# CADPS – Calcium dependent secretion activator, Macaca fascicularis

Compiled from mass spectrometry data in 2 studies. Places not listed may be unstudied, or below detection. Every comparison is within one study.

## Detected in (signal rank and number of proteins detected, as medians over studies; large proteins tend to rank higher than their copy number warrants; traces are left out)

- cerebral cortex: rank 230 of 5300 (1 study)
- spinal cord: rank 360 of 5200 (1 study)

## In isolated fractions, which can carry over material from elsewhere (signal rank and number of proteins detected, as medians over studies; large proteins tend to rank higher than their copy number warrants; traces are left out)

- cerebral cortex, synaptosomes: rank 790 of 7900 (1 study)